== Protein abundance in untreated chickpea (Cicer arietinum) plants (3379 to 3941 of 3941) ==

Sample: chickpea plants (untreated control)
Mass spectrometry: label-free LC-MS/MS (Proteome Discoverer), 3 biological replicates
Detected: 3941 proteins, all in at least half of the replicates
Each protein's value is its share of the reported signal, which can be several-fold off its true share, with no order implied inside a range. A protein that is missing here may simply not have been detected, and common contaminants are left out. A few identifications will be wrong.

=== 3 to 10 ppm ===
symbol	protein
A0A059XQ66	Prolyl oligopeptidase
A0A089WUI5	Thaumatin
A0A109XUJ8	Glutathione s-transferase 3
DHN	dehydrin DHN3
LOC101488218	Uncharacterized GPI-anchored protein At1g61900
LOC101488297	probable fructokinase-7 isoform X2
LOC101488377	Expansin
LOC101488386	protein TPLATE isoform X1
LOC101488440	Annexin
LOC101488469	Histone deacetylase
LOC101488492	Uncharacterized protein LOC101488492
LOC101488607	Uncharacterized protein ycf45 isoform X1
LOC101488841	phospholipase A(1) LCAT3 isoform X1
LOC101488855	5'-nucleotidase
LOC101488919	proline-, glutamic acid- and leucine-rich protein 1
LOC101488986	Peptidylprolyl isomerase
LOC101489369	PI-PLC X domain-containing protein At5g67130
LOC101489398	nuclear transcription factor Y subunit B-1-like
LOC101489427	Bis(5'-adenosyl)-triphosphatase
LOC101489436	2-oxoisovalerate dehydrogenase subunit alpha 2, mitochondrial
LOC101489639	protein WEAK CHLOROPLAST MOVEMENT UNDER BLUE LIGHT 1-like
LOC101489649	shikimate kinase 1, chloroplastic isoform X1
LOC101489827	probable acyl-activating enzyme 2
LOC101489896	GBF-interacting protein 1-like isoform X1
LOC101489923	probable carboxylesterase 18
LOC101489924	rhomboid-like protein 15
LOC101490074	DNA polymerase alpha subunit B
LOC101490076	UTP--glucose-1-phosphate uridylyltransferase
LOC101490249	syntaxin-22-like
LOC101490256	Uncharacterized protein LOC101490256
LOC101490269	topless-related protein 3-like isoform X1
LOC101490606	endo-1,4-beta-xylanase 1-like
LOC101490659	40S ribosomal protein S16-like isoform X2
LOC101490955	UDP-glucose 6-dehydrogenase
LOC101491049	GDSL esterase/lipase At2g04570-like
LOC101491060	nestin-like
LOC101491202	Microsomal prostaglandin E synthase 2
LOC101491359	pleckstrin homology domain-containing protein 1
LOC101491450	protein TSS
LOC101491522	prosaposin isoform X2
LOC101491666	zinc finger protein-like 1 homolog
LOC101491777	HECT-type E3 ubiquitin transferase
LOC101492174	fasciclin-like arabinogalactan protein 11
LOC101492202	2-oxoglutarate dehydrogenase, mitochondrial
LOC101492293	carbon catabolite repressor protein 4 homolog 2-like
LOC101492455	oil body-associated protein 2C
LOC101492582	sister chromatid cohesion protein PDS5 homolog B-A
LOC101492752	Serine/threonine protein phosphatase 2A regulatory subunit
LOC101492778	REF/SRPP-like protein At1g67360
LOC101492801	Carboxypeptidase
LOC101492823	protein FATTY ACID EXPORT 5
LOC101492989	leucoanthocyanidin dioxygenase isoform X1
LOC101492998	repetitive proline-rich cell wall protein
LOC101493108	cytochrome P450 CYP736A12-like
LOC101493185	protein SIEVE ELEMENT OCCLUSION B-like isoform X1
LOC101493267	Inositol oxygenase
LOC101493315	PHD finger protein ALFIN-LIKE 4-like isoform X1
LOC101493317	RNA helicase
LOC101493366	ras-related protein RABA1b
LOC101493373	6-hydroxymethyl-7,8-dihydropterin pyrophosphokinase
LOC101493452	protein MLN51 homolog
LOC101493514	D-fructose-1,6-bisphosphate 1-phosphohydrolase
LOC101493660	serine/threonine-protein phosphatase 4 regulatory subunit 2
LOC101493830	Deubiquitinating enzyme MINDY-3
LOC101493878	lys-63-specific deubiquitinase BRCC36-like
LOC101493979	Mitochondrial inner membrane protease ATP23
LOC101494173	Uncharacterized protein LOC101494173 isoform X1
LOC101494405	Adenylate kinase isoenzyme 6 homolog
LOC101494509	Aminoacyl-tRNA hydrolase
LOC101494530	Uncharacterized protein LOC101494530
LOC101494626	cell wall / vacuolar inhibitor of fructosidase 1
LOC101494749	GPI transamidase component PIG-S
LOC101494863	Uncharacterized protein LOC101494863
LOC101494993	hydroxyisourate hydrolase isoform X4
LOC101495002	ABC transporter B family member 20
LOC101495197	transportin MOS14 isoform X1
LOC101495276	Uncharacterized protein LOC101495276
LOC101495333	Obg-like ATPase 1
LOC101495661	glycolipid transfer protein 1-like isoform X2
LOC101495733	cytochrome c oxidase assembly protein COX15
LOC101495813	MMS19 nucleotide excision repair protein
LOC101495951	acid phosphatase 1
LOC101496003	RNA polymerase II transcriptional coactivator KIWI isoform X2
LOC101496007	short-chain dehydrogenase TIC 32, chloroplastic
LOC101496023	Uncharacterized protein LOC101496023 isoform X1
LOC101496099	protein WVD2-like 4
LOC101496110	Peroxidase
LOC101496370	ATP:AMP phosphotransferase
LOC101496442	E3 ubiquitin-protein ligase UPL3
LOC101496626	Germin-like protein
LOC101496642	Sulfhydryl oxidase
LOC101496671	mannosyl-oligosaccharide glucosidase GCS1
LOC101496702	Uncharacterized protein LOC101496702
LOC101496807	putative oxidoreductase C1F5.03c
LOC101496829	casein kinase II subunit alpha-like isoform X1
LOC101496835	Uncharacterized protein LOC101496835 isoform X1
LOC101496872	exocyst complex component SEC3A
LOC101496904	casein kinase 1-like protein 1
LOC101496998	Cytochrome b561 and DOMON domain-containing protein
LOC101497474	protein STRUBBELIG-RECEPTOR FAMILY 6
LOC101497631	protein LIKE COV 2
LOC101497825	acyl-coenzyme A thioesterase 9, mitochondrial isoform X1
LOC101497836	probable beta-D-xylosidase 2
LOC101497866	phosphatidylinositol 4-kinase alpha 1 isoform X1
LOC101497906	transcriptional elongation regulator MINIYO isoform X1
LOC101497938	Uncharacterized protein LOC101497938 isoform X1
LOC101498200	ADP-ribosylation factor-related protein 1
LOC101498209	epimerase family protein SDR39U1 homolog, chloroplastic
LOC101498212	flowering time control protein FCA
LOC101498508	Seryl-tRNA synthetase
LOC101498529	putative disease resistance RPP13-like protein 1
LOC101498601	nuclear transcription factor Y subunit B-3-like
LOC101498610	probable beta-1,4-xylosyltransferase IRX10
LOC101498766	chaperonin 60 subunit alpha 2, chloroplastic isoform X1
LOC101498967	Uncharacterized protein LOC101498967
LOC101498974	Beta-amylase
LOC101498997	protein RRP6-like 2
LOC101499056	3-ketoacyl-CoA synthase
LOC101499266	stearoyl-[acyl-carrier-protein] 9-desaturase 6, chloroplastic
LOC101499332	epidermal growth factor receptor substrate 15-like 1 isoform X1
LOC101499390	syntaxin-32-like
LOC101499442	NAD(P)H-quinone oxidoreductase subunit S, chloroplastic
LOC101499535	Ribonuclease T(2)
LOC101499602	Uncharacterized protein LOC101499602 isoform X1
LOC101499721	probable LRR receptor-like serine/threonine-protein kinase At4g20940
LOC101499883	tubulin-folding cofactor E-like
LOC101499922	Phenylalanine--tRNA ligase
LOC101499979	splicing factor U2AF-associated protein 2 isoform X1
LOC101499990	CTP synthase
LOC101500121	ribulose-1,5 bisphosphate carboxylase/oxygenase large subunit N-methyltransferase, chloroplastic
LOC101500338	GDSL esterase/lipase At1g71691 isoform X1
LOC101500346	Uncharacterized protein At2g24330
LOC101500418	probable aspartyl protease At4g16563
LOC101500579	transcription initiation factor IIA large subunit
LOC101500700	Serine/threonine-protein phosphatase 2A 55 kDa regulatory subunit B
LOC101500717	vacuolar protein sorting-associated protein 32 homolog 2
LOC101500758	Alkaline/neutral invertase
LOC101500781	N-terminal acetyltransferase A complex auxiliary subunit NAA15-like
LOC101500909	glycine-rich cell wall structural protein 1.8-like
LOC101500971	Tryptophanyl-tRNA synthetase
LOC101501015	septin and tuftelin-interacting protein 1 homolog 1-like isoform X1
LOC101501197	Uncharacterized protein LOC101501197
LOC101501217	IAA-amino acid hydrolase ILR1-like 4
LOC101501219	protein TOC75, chloroplastic-like
LOC101501282	biorientation of chromosomes in cell division protein 1-like 1 isoform X1
LOC101501315	Uncharacterized protein LOC101501315
LOC101501421	signal recognition particle 19 kDa protein
LOC101501553	Elongator complex protein 5
LOC101501621	immune-associated nucleotide-binding protein 9
LOC101501713	berberine bridge enzyme-like 13
LOC101502100	Mannan endo-1,4-beta-mannosidase
LOC101502183	probable solanesyl-diphosphate synthase 3, chloroplastic
LOC101502191	transmembrane protein 87A
LOC101502193	cell division protein FtsY homolog, chloroplastic
LOC101502204	GPI ethanolamine phosphate transferase 1
LOC101502291	3-hydroxyisobutyryl-CoA hydrolase-like protein 1, mitochondrial
LOC101502379	rDNA transcriptional regulator pol5
LOC101502403	Photosystem I assembly factor PSA3, chloroplastic
LOC101502685	WD repeat-containing protein 43 isoform X1
LOC101502715	epoxide hydrolase 4-like isoform X1
LOC101502742	chaperone protein dnaJ 6-like
LOC101502756	Auxin efflux carrier component
LOC101502771	serine/threonine-protein kinase BSK7-like isoform X1
LOC101502782	ATP-dependent DNA helicase 2 subunit KU80
LOC101502803	salicylate carboxymethyltransferase-like
LOC101502824	Uncharacterized protein LOC101502824
LOC101502853	Histidinol-phosphatase
LOC101502895	MAP3K epsilon protein kinase 1-like
LOC101502913	mitochondrial outer membrane import complex protein METAXIN-like
LOC101503081	probable galactinol--sucrose galactosyltransferase 2
LOC101503088	protein BOLA2
LOC101503112	threonine synthase 1, chloroplastic
LOC101503144	switch-associated protein 70
LOC101503186	hevamine-A-like
LOC101503234	sugar transporter ERD6-like 16
LOC101503257	cryptochrome-1 isoform X1
LOC101503275	pentatricopeptide repeat-containing protein At1g80270, mitochondrial-like isoform X1
LOC101503283	Uncharacterized protein LOC101503283
LOC101503323	adaptin ear-binding coat-associated protein 2
LOC101503324	protein ECERIFERUM 3
LOC101503438	myosin-17
LOC101503473	Uncharacterized protein At5g01610-like
LOC101503567	Zeaxanthin epoxidase, chloroplastic
LOC101503700	Uncharacterized protein LOC101503700 isoform X1
LOC101503719	vacuolar protein sorting-associated protein 51 homolog
LOC101503807	nuclear pore complex protein NUP133 isoform X2
LOC101503914	probable ADP-ribosylation factor GTPase-activating protein AGD14 isoform X1
LOC101503948	putative G3BP-like protein
LOC101503965	Endoglucanase
LOC101504092	Arogenate dehydratase
LOC101504100	Patatin
LOC101504126	putative methyltransferase NSUN6
LOC101504238	zerumbone synthase-like isoform X1
LOC101504257	vacuolar protein-sorting-associated protein 33 homolog
LOC101504263	Uncharacterized protein LOC101504263
LOC101504303	seed biotin-containing protein SBP65
LOC101504440	Uncharacterized protein LOC101504440 isoform X1
LOC101504451	CBS domain-containing protein CBSX6
LOC101504544	tRNA (guanine(37)-N1)-methyltransferase
LOC101504586	Uncharacterized protein LOC101504586
LOC101504631	Protein arginine methyltransferase NDUFAF7
LOC101504636	ubiquitin-conjugating enzyme E2 32
LOC101504756	inactive protein RESTRICTED TEV MOVEMENT 2
LOC101504942	apoptosis-inducing factor homolog A-like
LOC101505006	serine/threonine protein phosphatase 2A regulatory subunit B''beta-like
LOC101505022	3-ketoacyl-CoA synthase
LOC101505221	Aspartate--tRNA ligase
LOC101505290	Protein YIPF
LOC101505374	exocyst complex component EXO84B
LOC101505453	Uncharacterized protein LOC101505453
LOC101505515	Uncharacterized protein LOC101505515
LOC101505555	Purple acid phosphatase
LOC101505577	Uncharacterized protein LOC101505577
LOC101505729	preprotein translocase subunit SECE1
LOC101505773	18.2 kDa class I heat shock protein
LOC101505803	Probable magnesium transporter
LOC101505833	Uncharacterized protein LOC101505833
LOC101505901	deoxyhypusine synthase isoform X1
LOC101506015	(1->3)-beta-glucan endohydrolase
LOC101506026	Peroxidase
LOC101506112	protochlorophyllide-dependent translocon component 52, chloroplastic
LOC101506285	splicing factor-like protein 1
LOC101506442	O-fucosyltransferase family protein
LOC101506458	peptidylprolyl isomerase
LOC101506514	Uncharacterized protein LOC101506514
LOC101506992	Proteasome subunit beta
LOC101507229	Uncharacterized protein LOC101507229
LOC101507293	D-amino-acid transaminase, chloroplastic
LOC101507352	protein-tyrosine-phosphatase IBR5
LOC101507449	chromatin structure-remodeling complex protein SYD isoform X1
LOC101507673	thioredoxin-like 2, chloroplastic
LOC101507685	BAG family molecular chaperone regulator 7
LOC101507697	Serine/threonine-protein phosphatase
LOC101507962	WD repeat-containing protein 55
LOC101507989	40S ribosomal protein S12
LOC101508004	Uncharacterized protein LOC101508004
LOC101508253	Uncharacterized protein LOC101508253 isoform X2
LOC101508400	soluble epoxide hydrolase
LOC101508458	Uncharacterized protein LOC101508458 isoform X1
LOC101508481	probable glutathione S-transferase
LOC101508500	Uncharacterized protein LOC101508500 isoform X1
LOC101508703	protein CHLORORESPIRATORY REDUCTION 6, chloroplastic
LOC101508761	malonyl-CoA:anthocyanidin 5-O-glucoside-6''-O-malonyltransferase-like
LOC101508839	ribokinase-like
LOC101509094	serine/threonine-protein kinase STY13-like
LOC101509118	Beta-galactosidase
LOC101509151	WPP domain-interacting tail-anchored protein 1
LOC101509211	Alpha-1,4 glucan phosphorylase
LOC101509440	vacuolar protein sorting-associated protein 53 A
LOC101509714	basic 7S globulin
LOC101509752	Vacuolar protein sorting-associated protein 28 homolog
LOC101509788	AP-1 complex subunit mu-2
LOC101510315	Uncharacterized protein LOC101510315
LOC101510694	Glutamyl-tRNA(Gln) amidotransferase subunit C, chloroplastic/mitochondrial
LOC101510835	inositol transporter 4
LOC101510994	Uncharacterized protein LOC101510994 isoform X1
LOC101511024	protein SEH1
LOC101511175	Uncharacterized protein LOC101511175
LOC101511280	Uncharacterized protein LOC101511280 isoform X1
LOC101511563	mechanosensitive ion channel protein 2, chloroplastic-like isoform X1
LOC101511767	protein PEP-RELATED DEVELOPMENT ARRESTED 1, chloroplastic
LOC101511987	Uncharacterized protein LOC101511987
LOC101512010	yrdC domain-containing protein, mitochondrial isoform X1
LOC101512012	thioredoxin-like protein CXXS1
LOC101512269	Uncharacterized WD repeat-containing protein C17D11.16-like
LOC101512392	Uncharacterized protein At4g15545-like
LOC101512443	DNA-directed RNA polymerases II, IV and V subunit 8B-like
LOC101512467	Methyltransferase
LOC101512553	protein YLS3-like isoform X1
LOC101512558	Uncharacterized protein LOC101512558
LOC101512601	probable glycosyltransferase At5g03795 isoform X1
LOC101512608	Cysteine synthase
LOC101512867	CD2 antigen cytoplasmic tail-binding protein 2
LOC101513077	H/ACA ribonucleoprotein complex subunit 4
LOC101513443	Histone deacetylase
LOC101513560	serine/threonine-protein kinase STY17
LOC101513603	THO complex subunit 1
LOC101513691	nuclear pore complex protein NUP160 isoform X1
LOC101513717	RGS1-HXK1-interacting protein 1
LOC101513887	methanol O-anthraniloyltransferase-like
LOC101513957	ras-related protein Rab7-like
LOC101514132	zinc finger CCCH domain-containing protein 21
LOC101514216	histone H1-like
LOC101514219	aldehyde dehydrogenase family 2 member C4-like isoform X1
LOC101514370	THO complex subunit 5A
LOC101514398	Aldose 1-epimerase
LOC101514413	remorin-like
LOC101514470	inactive protein RESTRICTED TEV MOVEMENT 2
LOC101514498	mitochondrial import inner membrane translocase subunit Tim9-like
LOC101514639	Carboxypeptidase
LOC101514755	Uncharacterized protein LOC101514755 isoform X2
LOC101514757	Methyltransferase
LOC101515032	WD-40 repeat-containing protein MSI1
LOC101515235	cytoplasmic 60S subunit biogenesis factor REI1 homolog 1
LOC101515591	pumilio homolog 2-like
LOC101515614	copper-transporting ATPase HMA4-like isoform X1
LOC101515642	Exocyst complex component
LOC101515663	Inosine triphosphate pyrophosphatase
LOC101515709	protein IQ-DOMAIN 31 isoform X1
LOC101515777	non-specific lipid transfer protein GPI-anchored 2-like
LOC105851861	Peroxidase
LOC105852232	Uncharacterized protein LOC105852232 isoform X1
LOC105852648	MLP-like protein 34
LOC113787048	Uncharacterized protein LOC113787048
UGT73F7	Glycosyltransferase

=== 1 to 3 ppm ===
gene	name
LOC101488379	vesicle-associated protein 2-1
LOC101488504	peptide chain release factor PrfB1, chloroplastic
LOC101488663	3-ketoacyl-CoA synthase
LOC101488690	NADPH-dependent aldo-keto reductase, chloroplastic-like
LOC101488829	leucine-rich repeat extensin-like protein 3
LOC101488936	MOB kinase activator-like 1A isoform X1
LOC101489127	EH domain-containing protein 1
LOC101489170	kinesin-like protein KIN-5C
LOC101489187	GPN-loop GTPase QQT2
LOC101489189	replication protein A 14 kDa subunit B-like
LOC101489219	Peptidylprolyl isomerase
LOC101489319	probable inactive receptor kinase At5g10020
LOC101489401	cinnamoyl-CoA reductase 2-like
LOC101489566	desiccation protectant protein Lea14 homolog
LOC101489614	Dynamin GTPase
LOC101489629	Uncharacterized protein LOC101489629
LOC101489677	Uncharacterized protein LOC101489677
LOC101489802	late embryogenesis abundant protein At5g17165
LOC101489978	14-3-3 protein 7-like
LOC101490167	allene oxide synthase 3-like
LOC101490313	probable methyltransferase PMT5
LOC101490338	cysteine-rich knottin fold-containing protein precursor
LOC101490785	GPI inositol-deacylase
LOC101490787	Uncharacterized protein LOC101490787
LOC101491021	serine/threonine-protein kinase BLUS1 isoform X1
LOC101491381	nudix hydrolase 2-like isoform X1
LOC101491478	ubiquitin receptor RAD23b-like isoform X1
LOC101491812	receptor-like protein 4
LOC101491924	serine/threonine-protein kinase STY13-like
LOC101491947	RAB11-binding protein RELCH-like isoform X1
LOC101492127	protein SRC2-like
LOC101492348	ent-kaurene oxidase, chloroplastic-like
LOC101492531	Carboxypeptidase
LOC101493112	Uncharacterized protein LOC101493112
LOC101493121	protein ENHANCED PSEUDOMONAS SUSCEPTIBILTY 1
LOC101493241	sterol 3-beta-glucosyltransferase UGT80A2
LOC101493297	sister-chromatid cohesion protein 3 isoform X1
LOC101493378	ARF guanine-nucleotide exchange factor GNOM-like
LOC101493510	probable sugar phosphate/phosphate translocator At1g12500
LOC101493608	MOB kinase activator-like 1A
LOC101493968	protein VAC14 homolog
LOC101493984	desiccation-related protein PCC13-62-like
LOC101494127	Pectinesterase
LOC101494190	ERAD-associated E3 ubiquitin-protein ligase component HRD3A
LOC101494228	ADP-glucose phosphorylase
LOC101494518	calcineurin subunit B-like
LOC101494735	Glucose-6-phosphate 1-dehydrogenase
LOC101494964	putative disease resistance protein RGA1
LOC101495014	AP-4 complex subunit mu-like
LOC101495189	probable serine protease EDA2 isoform X1
LOC101495284	Uncharacterized protein At5g02240 isoform X1
LOC101495384	Uncharacterized protein LOC101495384
LOC101495555	survival of motor neuron-related-splicing factor 30
LOC101495697	kinesin-like protein KIN-5D
LOC101495966	sorting nexin 1
LOC101496166	BTB/POZ domain-containing protein NPY4-like
LOC101496223	ABC transporter D family member 1
LOC101496451	dynamin-related protein 5A
LOC101496502	zinc finger protein BRUTUS
LOC101496510	protein trichome birefringence-like 19
LOC101496665	Xyloglucan endotransglucosylase/hydrolase
LOC101496810	O-fucosyltransferase family protein
LOC101496945	protein NRT1/ PTR FAMILY 4.5-like
LOC101497434	28 kDa heat- and acid-stable phosphoprotein
LOC101497563	Uncharacterized protein LOC101497563
LOC101497624	protein unc-13 homolog
LOC101497638	zinc finger CCCH domain-containing protein 17
LOC101497811	Uncharacterized protein LOC101497811
LOC101497890	replication protein A 32 kDa subunit B isoform X1
LOC101498418	cytochrome P450 714A1-like
LOC101498458	nuclear transcription factor Y subunit alpha isoform X1
LOC101498618	Protein VACUOLELESS1
LOC101498818	transducin beta-like protein 2
LOC101498960	ATPase family AAA domain-containing protein 1-like
LOC101499129	Anaphase-promoting complex subunit 1
LOC101499187	Arogenate dehydratase
LOC101499269	Cytokinin riboside 5'-monophosphate phosphoribohydrolase
LOC101499378	Non-lysosomal glucosylceramidase
LOC101499391	protein KINESIN LIGHT CHAIN-RELATED 3-like
LOC101499529	Katanin p80 WD40 repeat-containing subunit B1 homolog
LOC101500289	ABC transporter B family member 25, mitochondrial isoform X1
LOC101500381	Beta-galactosidase
LOC101500389	lamin-like protein
LOC101500419	putative protease Do-like 14 isoform X1
LOC101500606	Protein BCCIP homolog
LOC101500744	homeobox protein HAT3.1
LOC101500766	Uncharacterized protein LOC101500766
LOC101500875	protein Mpv17
LOC101500895	multiprotein-bridging factor 1b-like
LOC101501169	TIP41-like protein
LOC101501530	Uncharacterized protein LOC101501530
LOC101501572	Molybdopterin synthase catalytic subunit
LOC101501594	Ubiquitin-like modifier-activating enzyme ATG7
LOC101501641	agmatine deiminase
LOC101501857	60S ribosomal protein L18a
LOC101501870	Uncharacterized protein LOC101501870
LOC101501958	Malate dehydrogenase
LOC101502013	serine/threonine-protein kinase-like protein CCR1
LOC101502043	polyadenylate-binding protein 2-like isoform X2
LOC101502084	NDR1/HIN1-like protein 6
LOC101502234	protein RESTRICTED TEV MOVEMENT 2-like
LOC101502259	Uncharacterized protein LOC101502259
LOC101502288	kinesin-like protein KIN-14E isoform X1
LOC101502489	UBP1-associated proteins 1C
LOC101502624	cytochrome P450 98A2
LOC101502743	histidine-containing phosphotransfer protein 1-like
LOC101502776	Uncharacterized protein LOC101502776 isoform X1
LOC101502847	FAD synthase
LOC101502873	acyl-lipid (9-3)-desaturase-like
LOC101503122	Uncharacterized protein LOC101503122
LOC101503256	dnaJ protein homolog 2-like
LOC101503418	Uncharacterized protein LOC101503418
LOC101503487	spermatogenesis-associated protein 20
LOC101503717	protein KINESIN LIGHT CHAIN-RELATED 2
LOC101504060	Uncharacterized protein LOC101504060
LOC101504543	vacuolar-sorting receptor 6
LOC101504641	187-kDa microtubule-associated protein AIR9 isoform X2
LOC101504707	heat shock protein HSP17.6-II-like
LOC101505232	TOM1-like protein 9
LOC101505401	thiosulfate sulfurtransferase 18-like isoform X1
LOC101505571	cell division control protein 2 homolog 2
LOC101505990	DEAD-box ATP-dependent RNA helicase 31-like
LOC101506017	Protein transport protein Sec61 subunit beta
LOC101506043	DNA-directed RNA polymerases II, IV and V subunit 11
LOC101506055	E3 ubiquitin-protein ligase listerin
LOC101506088	transcription initiation factor IIB-like
LOC101506289	nucleolin isoform X1
LOC101506647	probable methyltransferase PMT24
LOC101506929	RNA demethylase ALKBH10B-like isoform X1
LOC101507168	protein TRIGALACTOSYLDIACYLGLYCEROL 2, chloroplastic-like
LOC101507350	mitochondrial adenine nucleotide transporter ADNT1-like
LOC101507412	coiled-coil domain-containing protein 115 isoform X2
LOC101507516	probable LRR receptor-like serine/threonine-protein kinase IRK
LOC101507696	glutamate--tRNA ligase, cytoplasmic-like
LOC101507844	vacuolar protein sorting-associated protein 24 homolog 1
LOC101508113	GDSL esterase/lipase At3g26430-like
LOC101508387	early nodulin-like protein 3
LOC101508595	acetate/butyrate--CoA ligase AAE7, peroxisomal isoform X1
LOC101508767	Threonyl-tRNA synthetase
LOC101508816	ribose-phosphate pyrophosphokinase 4
LOC101509089	probable ubiquitin-like-specific protease 2B
LOC101509373	Ubiquinone biosynthesis monooxygenase COQ6, mitochondrial
LOC101509430	serine/threonine-protein kinase SRK2A isoform X1
LOC101509519	GRIP and coiled-coil domain-containing protein 2
LOC101509961	GLABROUS1 enhancer-binding protein-like
LOC101509963	2-oxoglutarate-Fe(II) type oxidoreductase hxnY-like
LOC101509981	tRNA pseudouridine synthase A isoform X1
LOC101510045	4-methyl-5-beta-hydroxyethylthiazole kinase
LOC101510188	Two-component response regulator
LOC101510255	Reticulon-like protein
LOC101510263	leucine-rich repeat receptor-like protein kinase PXC1
LOC101510381	Peroxin-5
LOC101510487	Alpha-galactosidase
LOC101510613	myosin-binding protein 3
LOC101511151	zinc finger CCCH domain-containing protein 24
LOC101511374	protein pleiotropic regulatory locus 1
LOC101511421	Sucrose synthase
LOC101511449	ribosome production factor 2 homolog
LOC101511591	RNA-binding KH domain-containing protein PEPPER isoform X1
LOC101511647	U4/U6 small nuclear ribonucleoprotein PRP4-like protein
LOC101511805	pentatricopeptide repeat-containing protein At4g04790, mitochondrial-like isoform X1
LOC101511944	probable envelope ADP,ATP carrier protein, chloroplastic
LOC101512251	U1 small nuclear ribonucleoprotein 70 kDa
LOC101512627	universal stress protein A-like protein
LOC101512794	nuclear pore complex protein NUP96
LOC101512811	Uncharacterized protein LOC101512811
LOC101512881	Uncharacterized protein LOC101512881 isoform X1
LOC101513043	cilia- and flagella-associated protein 251-like
LOC101513089	beta-fructofuranosidase, cell wall isozyme-like
LOC101513097	snakin-2-like precursor
LOC101513221	cullin-3A-like isoform X1
LOC101513229	cullin-3A-like
LOC101513349	Thioredoxin reductase
LOC101513405	ADP-ribosylation factor GTPase-activating protein AGD2-like isoform X1
LOC101513454	U3 small nucleolar RNA-associated protein 21 homolog
LOC101513514	S-norcoclaurine synthase 2-like
LOC101513742	probable ribosomal protein S11, mitochondrial
LOC101513808	Chalcone synthase
LOC101513938	PP2A regulatory subunit TAP46
LOC101514099	EH domain-containing protein 1
LOC101514182	Bifunctional dihydrofolate reductase-thymidylate synthase
LOC101514366	DNA primase
LOC101514540	TOM1-like protein 6
LOC101514699	UDP-xylose transporter 3-like
LOC101514722	Uncharacterized protein LOC101514722 isoform X1
LOC101515060	Uncharacterized protein LOC101515060
LOC101515420	syntaxin-41 isoform X1
LOC101515586	inactive leucine-rich repeat receptor-like serine/threonine-protein kinase At1g60630
LOC101515623	gibberellin 2-beta-dioxygenase 1
LOC101515704	probable inactive DNA (Cytosine-5)-methyltransferase DRM3 isoform X1
LOC101515711	pyridine nucleotide-disulfide oxidoreductase domain-containing protein 2
LOC101515741	RAB6A-GEF complex partner protein 1
UGT73AC1	Glycosyltransferase
UGT85H6	Glycosyltransferase

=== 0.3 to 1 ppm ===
gene	protein
LOC101488560	translocase of chloroplast 120, chloroplastic-like
LOC101488821	Uncharacterized protein LOC101488821
LOC101489325	pre-rRNA-processing protein esf1
LOC101489703	eukaryotic translation initiation factor 2D
LOC101489876	protein NUCLEAR FUSION DEFECTIVE 2
LOC101489989	Xyloglucan endotransglucosylase/hydrolase
LOC101490797	guanine nucleotide-binding protein-like NSN1
LOC101491445	integrin-linked protein kinase 1
LOC101491495	Uncharacterized protein LOC101491495 isoform X1
LOC101492004	ERAD-associated E3 ubiquitin-protein ligase HRD1B-like isoform X1
LOC101495083	pumilio homolog 23
LOC101498384	Peroxidase
LOC101498792	probable ethanolamine kinase
LOC101498968	ras-related protein Rab11D-like
LOC101500248	TNF receptor-associated factor family protein DDB_G0290965-like isoform X1
LOC101500325	aspartic proteinase-like protein 2
LOC101500484	mitochondrial uncoupling protein 5
LOC101500550	Dolichyl-diphosphooligosaccharide--protein glycosyltransferase subunit KCP2
LOC101501971	probable leucine-rich repeat receptor-like serine/threonine-protein kinase At3g14840
LOC101502473	Uncharacterized protein LOC101502473 isoform X1
LOC101502836	Cysteine protease
LOC101502855	nuclear pore complex protein NUP214 isoform X1
LOC101503489	Chitinase
LOC101503723	Non-specific lipid-transfer protein
LOC101504144	basic 7S globulin-like
LOC101504660	Phosphoinositide phospholipase C
LOC101504671	metallothionein-like protein 4B
LOC101504745	putative G3BP-like protein isoform X1
LOC101504927	zinc finger CCCH domain-containing protein 19
LOC101508472	UDP-glucose 4-epimerase GEPI48
LOC101509459	Eukaryotic translation initiation factor 3 subunit I
LOC101509534	1,3-beta-glucan synthase
LOC101510158	zinc finger CCCH domain-containing protein 30-like
LOC101512087	protein translation factor SUI1 homolog 2
LOC101512719	E3 ubiquitin ligase BIG BROTHER-related isoform X1
LOC101513730	receptor-like protein kinase FERONIA
LOC101513761	CLP protease regulatory subunit CLPX2, mitochondrial-like
LOC101514025	ABC transporter B family member 1
LOC101514864	regulatory-associated protein of TOR 1-like isoform X1
LOC101515093	vacuolar protein sorting-associated protein 8 homolog
LOC113787127	Uncharacterized protein LOC113787127

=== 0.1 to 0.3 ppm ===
gene	description
LOC101489928	AT-hook motif nuclear-localized protein
LOC101491707	Protein transport protein Sec61 subunit beta
LOC101493771	rho GDP-dissociation inhibitor 1
LOC101495183	guanine nucleotide exchange factor SPIKE 1
LOC101496348	copper-transporting ATPase PAA1, chloroplastic
LOC101498445	sucrose nonfermenting 4-like protein
LOC101498906	Uncharacterized protein LOC101498176
LOC101505193	zinc finger protein VAR3, chloroplastic
LOC101506342	MAPK kinase substrate protein At1g80180-like
LOC101507130	regulator of nonsense transcripts UPF2 isoform X2
LOC101511375	Procollagen-proline 4-dioxygenase
LOC101512179	LOW QUALITY PROTEIN: uncharacterized protein LOC101512179
LOC101513991	la-related protein 1B-like
LOC101515059	probable steroid-binding protein 3

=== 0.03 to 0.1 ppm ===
gene name	name
LOC101492036	DEAD-box ATP-dependent RNA helicase 46
LOC101495369	Uncharacterized protein LOC101495369 isoform X1
LOC101495596	transducin beta-like protein 3
LOC101495600	myosin-12 isoform X1
LOC101498325	Uncharacterized protein LOC101498325
LOC101500391	transcription factor 25
LOC101510426	protein CROWDED NUCLEI 3 isoform X1
LOC101515482	protease Do-like 9

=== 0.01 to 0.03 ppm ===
gene	description
LOC101502765	Uncharacterized protein LOC101502765 isoform X1